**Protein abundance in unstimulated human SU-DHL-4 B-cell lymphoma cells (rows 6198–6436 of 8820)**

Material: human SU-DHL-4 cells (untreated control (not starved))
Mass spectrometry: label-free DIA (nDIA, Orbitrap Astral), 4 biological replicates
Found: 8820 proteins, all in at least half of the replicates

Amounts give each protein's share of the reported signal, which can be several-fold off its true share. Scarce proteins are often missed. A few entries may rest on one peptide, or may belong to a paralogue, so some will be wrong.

6198. Sterol regulatory element-binding protein cleavage-activating protein (SCAP)	8.3 ppm
6199. Protein unc-119 homolog A (UNC119)	8.3 ppm
6200. MIF4G domain-containing protein (MIF4GD)	8.3 ppm
6201. Coiled-coil domain-containing protein 28A (CCDC28A)	8.2 ppm
6202. Acyl-CoA-binding domain-containing protein 7 (ACBD7)	8.2 ppm
6203. Ubiquitin carboxyl-terminal hydrolase BAP1 (BAP1)	8.2 ppm
6204. tRNA wybutosine-synthesizing protein 3 homolog (TYW3)	8.2 ppm
6205. Trafficking protein particle complex subunit 2 (TRAPPC2/TRAPPC2B)	8.2 ppm
6206. Actin-related protein 6 (ACTR6)	8.2 ppm
6207. Sorting nexin-14 (SNX14)	8.2 ppm
6208. Tubulin--tyrosine ligase (TTL)	8.2 ppm
6209. Alpha-ketoglutarate-dependent dioxygenase alkB homolog 3 (ALKBH3)	8.2 ppm
6210. Regulator of G-protein signaling 18 (RGS18)	8.2 ppm
6211. Suppressor of fused homolog (SUFU)	8.2 ppm
6212. Neugrin (NGRN)	8.2 ppm
6213. Zinc finger CCCH domain-containing protein 8 (ZC3H8)	8.1 ppm
6214. Leukocyte receptor cluster member 1 (LENG1)	8.1 ppm
6215. Myotubularin-related protein 13 (SBF2)	8.1 ppm
6216. Folylpolyglutamate synthase, mitochondrial (FPGS)	8.1 ppm
6217. Helicase ARIP4 (RAD54L2)	8.1 ppm
6218. NADH-ubiquinone oxidoreductase chain 6 (MT-ND6)	8.1 ppm
6219. Mitochondrial adenyl nucleotide antiporter SLC25A23 (SLC25A23)	8.1 ppm
6220. Protein FAM118B (FAM118B)	8.1 ppm
6221. Zinc finger protein 512B (ZNF512B)	8.1 ppm
6222. Phospholipid hydroperoxide glutathione peroxidase GPX4 (GPX4)	8.1 ppm
6223. PPP2R1A-PPP2R2A-interacting phosphatase regulator 1 (PABIR1)	8.1 ppm
6224. Signal peptide peptidase-like 2B (SPPL2B)	8.1 ppm
6225. Protein phosphatase 1 regulatory subunit 3D (PPP1R3D)	8.1 ppm
6226. Histone-lysine N-methyltransferase SUV39H1 (SUV39H1)	8 ppm
6227. Arylsulfatase A (ARSA)	8 ppm
6228. Sodium-dependent phosphate transporter 1 (SLC20A1)	8 ppm
6229. TBC1 domain family member 4 (TBC1D4)	8 ppm
6230. Regulator of G-protein signaling 20 (RGS20)	8 ppm
6231. CD151 antigen (CD151)	8 ppm
6232. Nuclear protein AMMECR1 (AMMECR1)	8 ppm
6233. WD repeat-containing protein 20 (WDR20)	8 ppm
6234. Putative postmeiotic segregation increased 2-like protein 11 (PMS2P11)	8 ppm
6235. Lathosterol oxidase (SC5D)	8 ppm
6236. UPF0688 protein C1orf174 (C1orf174)	8 ppm
6237. Centromere protein L (CENPL)	8 ppm
6238. Gamma-secretase subunit PEN-2 (PSENEN)	8 ppm
6239. BTB/POZ domain-containing protein KCTD18 (KCTD18)	8 ppm
6240. Coiled-coil domain-containing protein R3HCC1L (R3HCC1L)	8 ppm
6241. cAMP-dependent protein kinase inhibitor gamma (PKIG)	8 ppm
6242. Beta-1,3-galactosyltransferase 6 (B3GALT6)	8 ppm
6243. Lysosome membrane protein 2 (SCARB2)	8 ppm
6244. C1GALT1-specific chaperone 1 (C1GALT1C1)	8 ppm
6245. Mitochondrial coenzyme A diphosphatase NUDT8 (NUDT8)	8 ppm
6246. RAB6A-GEF complex partner protein 2 (RGP1)	8 ppm
6247. Roquin-1 (RC3H1)	8 ppm
6248. POZ-, AT hook-, and zinc finger-containing protein 1 (PATZ1)	8 ppm
6249. Phosphatidylserine synthase 2 (PTDSS2)	7.9 ppm
6250. Unconventional myosin-XVIIIb (MYO18B)	7.9 ppm
6251. Integral membrane protein GPR180 (GPR180)	7.9 ppm
6252. F-box/WD repeat-containing protein 8 (FBXW8)	7.9 ppm
6253. Alpha-tubulin N-acetyltransferase 1 (ATAT1)	7.9 ppm
6254. Nuclear speckle splicing regulatory protein 1 (NSRP1)	7.9 ppm
6255. Cytohesin-1 (CYTH1)	7.9 ppm
6256. Arginine-hydroxylase NDUFAF5, mitochondrial (NDUFAF5)	7.9 ppm
6257. F-box/LRR-repeat protein 20 (FBXL20)	7.9 ppm
6258. Uncharacterized protein C1orf50 (C1orf50)	7.9 ppm
6259. Uncharacterized protein C9orf40 (C9orf40)	7.9 ppm
6260. Sorting nexin-11 (SNX11)	7.9 ppm
6261. Eukaryotic translation initiation factor 5A-2 (EIF5A2)	7.9 ppm
6262. Magnesium transporter MRS2 homolog, mitochondrial (MRS2)	7.9 ppm
6263. ADP-ribosylation factor-like protein 6 (ARL6)	7.9 ppm
6264. Galectin-related protein (LGALSL)	7.9 ppm
6265. DNA dC->dU-editing enzyme APOBEC-3D (APOBEC3D)	7.9 ppm
6266. Roundabout homolog 1 (ROBO1)	7.9 ppm
6267. FAST kinase domain-containing protein 1, mitochondrial (FASTKD1)	7.9 ppm
6268. TATA box-binding protein-associated factor RNA polymerase I subunit C (TAF1C)	7.9 ppm
6269. DNA polymerase kappa (POLK)	7.9 ppm
6270. OTU domain-containing protein 1 (OTUD1)	7.9 ppm
6271. Magnesium transporter NIPA1 (NIPA1)	7.8 ppm
6272. Serine/threonine-protein kinase ULK3 (ULK3)	7.8 ppm
6273. Phosphofurin acidic cluster sorting protein 2 (PACS2)	7.8 ppm
6274. Cobalamin trafficking protein CblD (MMADHC)	7.8 ppm
6275. Kelch-like protein 36 (KLHL36)	7.8 ppm
6276. Run domain Beclin-1-interacting and cysteine-rich domain-containing protein (RUBCN)	7.8 ppm
6277. Coiled-coil domain-containing protein 106 (CCDC106)	7.8 ppm
6278. DENN domain-containing protein 5B (DENND5B)	7.8 ppm
6279. Lysine-specific demethylase 5D (KDM5D)	7.8 ppm
6280. Lysosome-associated membrane glycoprotein 3 (LAMP3)	7.8 ppm
6281. Synaptotagmin-like protein 1 (SYTL1)	7.8 ppm
6282. S-adenosylmethionine sensor upstream of mTORC1 (SAMTOR)	7.8 ppm
6283. Transmembrane protein 168 (TMEM168)	7.8 ppm
6284. Beta-1,3-galactosyl-O-glycosyl-glycoprotein beta-1,6-N-acetylglucosaminyltransferase (GCNT1)	7.8 ppm
6285. Protein Mdm4 (MDM4)	7.8 ppm
6286. Zinc finger FYVE domain-containing protein 16 (ZFYVE16)	7.8 ppm
6287. GATOR1 complex protein DEPDC5 (DEPDC5)	7.8 ppm
6288. Ubiquitin carboxyl-terminal hydrolase CYLD (CYLD)	7.8 ppm
6289. Proline-rich protein 3 (PRR3)	7.8 ppm
6290. General transcription factor IIH subunit 5 (GTF2H5)	7.8 ppm
6291. DnaJ homolog subfamily B member 14 (DNAJB14)	7.8 ppm
6292. Zinc finger protein 608 (ZNF608)	7.7 ppm
6293. NEDD4-like E3 ubiquitin-protein ligase WWP2 (WWP2)	7.7 ppm
6294. Mineralization regulator ANKH (ANKH)	7.7 ppm
6295. Akirin-2 (AKIRIN2)	7.7 ppm
6296. Sharpin (SHARPIN)	7.7 ppm
6297. Transforming growth factor-beta-induced protein ig-h3 (TGFBI)	7.7 ppm
6298. Protein-glucosylgalactosylhydroxylysine glucosidase (PGGHG)	7.7 ppm
6299. TNF receptor-associated factor 3 (TRAF3)	7.7 ppm
6300. Intracellular hyaluronan-binding protein 4 (HABP4)	7.7 ppm
6301. SEC14-like protein 1 (SEC14L1)	7.7 ppm
6302. Granule associated Rac and RHOG effector protein 1 (GARRE1)	7.7 ppm
6303. FERM, ARHGEF and pleckstrin domain-containing protein 2 (FARP2)	7.7 ppm
6304. Centrosomal protein of 76 kDa (CEP76)	7.7 ppm
6305. Centrosomal protein of 128 kDa (CEP128)	7.7 ppm
6306. Katanin p60 ATPase-containing subunit A-like 1 (KATNAL1)	7.7 ppm
6307. tRNA pseudouridine(38/39) synthase (PUS3)	7.7 ppm
6308. Chromodomain-helicase-DNA-binding protein 9 (CHD9)	7.7 ppm
6309. Krueppel-like factor 16 (KLF16)	7.7 ppm
6310. Protein FAM177A1 (FAM177A1)	7.7 ppm
6311. N-alpha-acetyltransferase 38, NatC auxiliary subunit (NAA38)	7.7 ppm
6312. Dehydrodolichyl diphosphate synthase complex subunit DHDDS (DHDDS)	7.7 ppm
6313. Glycophorin-C (GYPC)	7.7 ppm
6314. Zinc finger protein 574 (ZNF574)	7.7 ppm
6315. Tubulin epsilon and delta complex protein 1 (TEDC1)	7.7 ppm
6316. Spermatogenesis-associated protein 33 (SPATA33)	7.7 ppm
6317. Protein lifeguard 3 (TMBIM1)	7.7 ppm
6318. Regulator of cell cycle RGCC (RGCC)	7.7 ppm
6319. Proline/serine-rich coiled-coil protein 1 (PSRC1)	7.6 ppm
6320. MICAL-like protein 2 (MICALL2)	7.6 ppm
6321. Lysine-specific demethylase 4A (KDM4A)	7.6 ppm
6322. Forkhead box protein S1 (FOXS1)	7.6 ppm
6323. DnaJ homolog subfamily C member 16 (DNAJC16)	7.6 ppm
6324. Phosphoinositide-3-kinase-interacting protein 1 (PIK3IP1)	7.6 ppm
6325. Sodium/hydrogen exchanger 1 (SLC9A1)	7.6 ppm
6326. Zinc finger protein 532 (ZNF532)	7.6 ppm
6327. Choline dehydrogenase, mitochondrial (CHDH)	7.6 ppm
6328. Ribonuclease P/MRP protein subunit POP5 (POP5)	7.6 ppm
6329. Pannexin-1 (PANX1)	7.6 ppm
6330. DCC-interacting protein 13-beta (APPL2)	7.6 ppm
6331. Low-density lipoprotein receptor-related protein 10 (LRP10)	7.6 ppm
6332. Zinc finger SWIM domain-containing protein 8 (ZSWIM8)	7.6 ppm
6333. Tumor necrosis factor receptor superfamily member 10A (TNFRSF10A)	7.6 ppm
6334. Transmembrane protein 120A (TMEM120A)	7.6 ppm
6335. Sphingosine kinase 2 (SPHK2)	7.6 ppm
6336. BTB/POZ domain-containing protein 2 (BTBD2)	7.6 ppm
6337. Mpv17-like protein 2 (MPV17L2)	7.6 ppm
6338. DNA damage-inducible transcript 3 protein (DDIT3)	7.6 ppm
6339. Homeobox-containing protein 1 (HMBOX1)	7.6 ppm
6340. N-acetylgalactosamine-6-sulfatase (GALNS)	7.6 ppm
6341. Transcription factor Sp2 (SP2)	7.5 ppm
6342. tRNA selenocysteine 1-associated protein 1 (TRNAU1AP)	7.5 ppm
6343. Atypical kinase COQ8B, mitochondrial (COQ8B)	7.5 ppm
6344. Coiled-coil domain-containing protein 102A (CCDC102A)	7.5 ppm
6345. Spindle and centriole-associated protein 1 (SPICE1)	7.5 ppm
6346. Protein cornichon homolog 1 (CNIH1)	7.5 ppm
6347. Surfeit locus protein 2 (SURF2)	7.5 ppm
6348. Protein O-mannosyl-transferase TMTC3 (TMTC3)	7.5 ppm
6349. Sodium/hydrogen exchanger 6 (SLC9A6)	7.5 ppm
6350. Cyclin-L2 (CCNL2)	7.5 ppm
6351. N-acylneuraminate-9-phosphatase (NANP)	7.5 ppm
6352. Protein JTB (JTB)	7.5 ppm
6353. Zinc finger protein 92 (ZNF92)	7.5 ppm
6354. Endoplasmic reticulum mannosyl-oligosaccharide 1,2-alpha-mannosidase (MAN1B1)	7.5 ppm
6355. Cytochrome c oxidase assembly protein COX18, mitochondrial (COX18)	7.5 ppm
6356. Sulfotransferase 1E1 (SULT1E1)	7.5 ppm
6357. Ferric-chelate reductase 1 (FRRS1)	7.5 ppm
6358. Putative ribosome-binding factor A, mitochondrial (RBFA)	7.5 ppm
6359. Protein FAM117B (FAM117B)	7.5 ppm
6360. Mediator of RNA polymerase II transcription subunit 6 (MED6)	7.5 ppm
6361. Ras-responsive element-binding protein 1 (RREB1)	7.5 ppm
6362. Catenin delta-1 (CTNND1)	7.5 ppm
6363. Mediator of RNA polymerase II transcription subunit 26 (MED26)	7.5 ppm
6364. Limb region 1 protein homolog (LMBR1)	7.5 ppm
6365. Trans-3-hydroxy-L-proline dehydratase (L3HYPDH)	7.4 ppm
6366. Zinc finger protein 428 (ZNF428)	7.4 ppm
6367. Uncharacterized protein C3orf20 (C3orf20)	7.4 ppm
6368. G protein-coupled receptor kinase 3 (GRK3)	7.4 ppm
6369. AP-5 complex subunit sigma-1 (AP5S1)	7.4 ppm
6370. Ubinuclein-1 (UBN1)	7.4 ppm
6371. Sugar transporter SWEET1 (SLC50A1)	7.4 ppm
6372. 8-oxo-dGDP phosphatase NUDT18 (NUDT18)	7.4 ppm
6373. Sorting nexin-20 (SNX20)	7.4 ppm
6374. Latent-transforming growth factor beta-binding protein 3 (LTBP3)	7.4 ppm
6375. Rho GTPase-activating protein 5 (ARHGAP5)	7.4 ppm
6376. Mitochondrial outer membrane protein SLC25A46 (SLC25A46)	7.4 ppm
6377. MOB kinase activator 3B (MOB3B)	7.4 ppm
6378. PDZ domain-containing protein 11 (PDZD11)	7.4 ppm
6379. Sorting nexin-13 (SNX13)	7.4 ppm
6380. Carboxy-terminal domain RNA polymerase II polypeptide A small phosphatase 1 (CTDSP1)	7.4 ppm
6381. Serine incorporator 1 (SERINC1)	7.4 ppm
6382. Paired amphipathic helix protein Sin3b (SIN3B)	7.4 ppm
6383. FYVE, RhoGEF and PH domain-containing protein 1 (FGD1)	7.3 ppm
6384. Ras guanyl-releasing protein 3 (RASGRP3)	7.3 ppm
6385. Nuclear envelope phosphatase-regulatory subunit 1 (CNEP1R1)	7.3 ppm
6386. TNF receptor-associated factor 5 (TRAF5)	7.3 ppm
6387. Nuclear transcription factor Y subunit alpha (NFYA)	7.3 ppm
6388. E3 ubiquitin-protein ligase MIB1 (MIB1)	7.3 ppm
6389. Solute carrier family 25 member 44 (SLC25A44)	7.3 ppm
6390. Zinc finger protein 385A (ZNF385A)	7.3 ppm
6391. Lysosomal proton-coupled steroid conjugate and bile acid symporter SLC46A3 (SLC46A3)	7.3 ppm
6392. F-box/LRR-repeat protein 15 (FBXL15)	7.3 ppm
6393. Inactive tyrosine-protein kinase 7 (PTK7)	7.3 ppm
6394. Zinc finger E-box-binding homeobox 2 (ZEB2)	7.3 ppm
6395. DNA-binding protein RFXANK (RFXANK)	7.3 ppm
6396. Putative methyltransferase-like protein 15P1 (METTL15P1)	7.3 ppm
6397. Pentatricopeptide repeat-containing protein 2, mitochondrial (PTCD2)	7.3 ppm
6398. Zinc finger protein 316 (ZNF316)	7.3 ppm
6399. Claudin domain-containing protein 1 (CLDND1)	7.3 ppm
6400. Suppressor of cytokine signaling 7 (SOCS7)	7.3 ppm
6401. Leucine zipper protein 1 (LUZP1)	7.3 ppm
6402. Clavesin-1 (CLVS1)	7.3 ppm
6403. Nuclear envelope pore membrane protein POM 121 (POM121)	7.2 ppm
6404. Inositol polyphosphate-4-phosphatase type I A (INPP4A)	7.2 ppm
6405. Zinc finger Y-chromosomal protein (ZFY)	7.2 ppm
6406. GDP-D-glucose phosphorylase 1 (GDPGP1)	7.2 ppm
6407. UPF0547 protein C16orf87 (C16orf87)	7.2 ppm
6408. Golgi reassembly-stacking protein 1 (GORASP1)	7.2 ppm
6409. Histone acetyltransferase KAT6B (KAT6B)	7.2 ppm
6410. Cilia- and flagella-associated protein 36 (CFAP36)	7.2 ppm
6411. Cysteine protease ATG4C (ATG4C)	7.2 ppm
6412. E3 ubiquitin-protein ligase TRIM58 (TRIM58)	7.2 ppm
6413. Aurora kinase A (AURKA)	7.2 ppm
6414. Voltage-gated potassium channel subunit beta-1 (KCNAB1)	7.2 ppm
6415. Probable inactive tRNA-specific adenosine deaminase-like protein 3 (ADAT3)	7.2 ppm
6416. Protein mono-ADP-ribosyltransferase PARP9 (PARP9)	7.2 ppm
6417. NHL repeat-containing protein 3 (NHLRC3)	7.2 ppm
6418. MICOS complex subunit MIC10 (MICOS10)	7.2 ppm
6419. MICOS complex subunit MIC25 (CHCHD6)	7.2 ppm
6420. Ribonuclease P protein subunit p25 (RPP25)	7.2 ppm
6421. Cyclin-dependent kinase 19 (CDK19)	7.2 ppm
6422. Dol-P-Man:Man(7)GlcNAc(2)-PP-Dol alpha-1,6-mannosyltransferase (ALG12)	7.2 ppm
6423. Latent-transforming growth factor beta-binding protein 1 (LTBP1)	7.2 ppm
6424. Integrator complex assembly factor WDR73 (WDR73)	7.2 ppm
6425. Centromere protein T (CENPT)	7.1 ppm
6426. Transmembrane protein 223 (TMEM223)	7.1 ppm
6427. Smoothelin (SMTN)	7.1 ppm
6428. Protein sel-1 homolog 3 (SEL1L3)	7.1 ppm
6429. Testis-expressed protein 2 (TEX2)	7.1 ppm
6430. NADPH oxidase 1 (NOX1)	7.1 ppm
6431. RING finger and SPRY domain-containing protein 1 (RSPRY1)	7.1 ppm
6432. Integral membrane protein 2B (ITM2B)	7.1 ppm
6433. Transmembrane protein 41A (TMEM41A)	7.1 ppm
6434. Polypeptide N-acetylgalactosaminyltransferase 3 (GALNT3)	7.1 ppm
6435. Histone H2B type 1-D (H2BC5)	7.1 ppm
6436. Transcription factor JunD (JUND)	7.1 ppm